# Uncharacterized protein (JEQ12_018405), Ovis aries

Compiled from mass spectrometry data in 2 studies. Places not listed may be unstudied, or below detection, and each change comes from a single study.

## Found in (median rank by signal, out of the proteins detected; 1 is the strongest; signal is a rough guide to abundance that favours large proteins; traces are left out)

liver	rank 630 of 4800 (1 study)

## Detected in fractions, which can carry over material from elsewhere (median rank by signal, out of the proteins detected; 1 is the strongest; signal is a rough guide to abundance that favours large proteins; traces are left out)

amniotic epithelial cells, microvesicle-depleted culture medium	rank 53 of 2100 (1 study)
amniotic epithelial cells, culture medium	rank 98 of 2400 (1 study)